PADG_00875 Pentafunctional AROM polypeptide, Paracoccidioides brasiliensis

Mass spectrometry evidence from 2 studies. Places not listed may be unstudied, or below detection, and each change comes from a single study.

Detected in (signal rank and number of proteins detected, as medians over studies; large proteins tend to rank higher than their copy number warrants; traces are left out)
- yeast cells; rank 400 of 1200 (1 study)
- cultured cells; rank 660 of 1800 (1 study)

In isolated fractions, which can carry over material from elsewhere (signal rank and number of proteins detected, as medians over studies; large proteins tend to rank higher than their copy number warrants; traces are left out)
- cultured cells, extracellular vesicles; rank 120 of 660 (1 study)